# AAK1, AP2 associated kinase 1 in Macaca mulatta [F7B725]

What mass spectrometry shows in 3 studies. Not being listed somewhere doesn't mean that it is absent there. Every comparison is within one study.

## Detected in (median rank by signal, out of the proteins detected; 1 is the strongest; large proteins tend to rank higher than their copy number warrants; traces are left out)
primary visual cortex — no. 730 of 1200 (1 study)
entorhinal cortex — no. 810 of 1300 (1 study)
dorsolateral prefrontal cortex — no. 760 of 1100 (1 study)
thyroid gland — no. 1900 of 5000 (1 study)
adrenal gland — no. 2700 of 7100 (1 study)
fallopian tube — no. 2900 of 6400 (1 study)
uterus — no. 2500 of 4800 (1 study)
kidney — no. 2800 of 5900 (1 study)
heart — no. 2100 of 3300 (1 study)
stomach — no. 3200 of 6600 (1 study)
cecum — no. 3500 of 6500 (1 study)
spleen — no. 3500 of 6400 (1 study)
thymus — no. 3800 of 6800 (1 study)
lung — no. 3900 of 6200 (1 study)
duodenum — no. 3900 of 5900 (1 study)
pituitary gland — no. 4600 of 7200 (1 study)

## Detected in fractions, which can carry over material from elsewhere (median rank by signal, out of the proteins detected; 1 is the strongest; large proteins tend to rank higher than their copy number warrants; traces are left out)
prefrontal cortex, heat-stable fraction — no. 250 of 1200 (1 study)